Cer 18:0;O3/24:2

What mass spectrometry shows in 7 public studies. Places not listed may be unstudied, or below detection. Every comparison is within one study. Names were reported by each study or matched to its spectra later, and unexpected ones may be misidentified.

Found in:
liver (Mus musculus); 2 studies
bone (Homo sapiens); 1 study
dorsolateral prefrontal cortex (Homo sapiens); 1 study
adrenal gland (Mus musculus); 1 study
kidney (Mus musculus); 1 study
small intestine (Mus musculus); 1 study
epididymal adipose tissue (Mus musculus); 1 study
skeletal muscle (Mus musculus); 1 study
liver tumor (Mus musculus); 1 study
bone marrow-derived macrophages (Mus musculus); 1 study

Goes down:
bone marrow-derived macrophages from mice; LPS plus IFNγ vs untreated: 1.8× (n=4)